**sufS Cysteine desulfurase in Escherichia coli [P77444]**

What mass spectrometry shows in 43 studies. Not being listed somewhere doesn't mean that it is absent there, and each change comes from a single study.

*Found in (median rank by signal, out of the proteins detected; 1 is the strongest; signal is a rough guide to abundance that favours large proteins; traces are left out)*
- adhered cells	no. 300 of 950 (1 study)
- cultured cells (Escherichia coli with Eggerthella lenta)	no. 780 of 1300 (1 study)
- cultured cells	no. 950 of 1900 (34 studies, middle half 740 to 1100)
- biofilm	no. 1100 of 2400 (1 study)
- cultured cells (Escherichia coli with Escherichia phage hildybeyeler)	no. 1100 of 2400 (1 study)
- cultured cells (Escherichia coli with Escherichia virus T7)	no. 1500 of 2700 (1 study)

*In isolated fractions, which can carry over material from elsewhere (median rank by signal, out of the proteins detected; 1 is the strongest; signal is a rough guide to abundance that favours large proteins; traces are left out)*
- cultured cells, soluble fraction	no. 310 of 2100 (1 study)
- cultured cells, insoluble fraction	no. 580 of 2200 (1 study)

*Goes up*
- Escherichia coli cells; pta mutant vs wild type: 1.6× (n=3)
- uropathogenic Escherichia coli CFT073 cells grown in MOPS glucose minimal medium; fur deletion vs wild type, anaerobic growth: 2.1× (n=3)
- uropathogenic Escherichia coli CFT073 cells grown in MOPS glucose minimal medium; fur ryhB double deletion vs wild type, anaerobic growth: 2.3× (n=3)
- uropathogenic Escherichia coli CFT073 cells grown in MOPS glucose minimal medium; fur ryhB double deletion vs wild type, aerobic growth: 4.4× (n=3)
- uropathogenic Escherichia coli CFT073 cells grown in MOPS glucose minimal medium; aerobic vs anaerobic growth, wild type: 1.7× (n=3); this study has 4 more such comparisons
- Escherichia coli K-12 DH5α cells grown in M9LB medium; early stationary phase vs exponential phase: 1.7× (n=3)
- Escherichia coli K-12 MG1655 cultures; lon E240K suppressor vs rnpA49 parent, both at 30 C: 1.8× (n=2)
- Escherichia coli K-12 MG1655 cultures; lon E240K suppressor vs rnpA49 parent, both at 40 C: 1.9× (n=2)
- Escherichia coli BW25113 cells grown anaerobically in LB with nitrate; 2,2'-dipyridyl (iron chelation) vs no chelator, in tusA deletion: 6.5× (n=3)
- Escherichia coli BW25113 cells grown in M9 minimal medium; argR deletion vs wild type, both in glucose plus L-arginine: 1.6× (n=3)

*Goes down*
- Escherichia coli K-12 cells; norvaline added vs no addition, editing-deficient IleRS: 1.5× (n=4)
- Escherichia coli K-12 DH5α cells grown in M9LB medium; exponential phase vs lag phase: 1.7× (n=3)
- Escherichia coli ATCC 25922 grown to early stationary phase in Mueller-Hinton broth; nitroxoline-resistant mutant M7 vs wild type: 2× (n=4)
- Escherichia coli BW25113 cells grown anaerobically in LB with nitrate; tusA deletion vs wild type: 2.4× (n=3)
- Escherichia coli BW25113 cells grown anaerobically in LB with nitrate; mnmA deletion vs wild type: 2.4× (n=3)
- Escherichia coli ATCC 25922 cells grown in LB to early stationary phase; corramycin (0.125x MIC) vs DMSO: 2.4× (n=4)
- engineered formatotrophic Escherichia coli K4 strains; evolved K4Me1 vs K4e parental strain: 1.9× (n=3)
- engineered formatotrophic Escherichia coli K4 strains; evolved K4Me2 vs K4e parental strain: 2.5× (n=3)
- Escherichia coli BW25113 cells grown in M9 minimal medium; glucose plus casamino acids vs glucose only, wild type: 2.7× (n=3)
- Escherichia coli BW25113 cells grown in M9 minimal medium; glucose plus casamino acids vs glucose only, argR deletion: 2.6× (n=3)
- Escherichia coli cells grown in M9 minimal medium; glucose plus casamino acids vs glucose only, strain LY177: 2.7× (n=3)

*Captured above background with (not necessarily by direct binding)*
- probe-labelled proteins enriched from live Escherichia coli K12 ΔpdxJ cells; PL4 probe enrichment vs DMSO: 2.1× (n=3)
- pull-downs from Escherichia coli MG1655 lysate with immobilized DXPS-ABP 1 adducts; DXPS-ABP 1 adduct pull-down vs biotin control: 2.2× (n=3, technical repeats)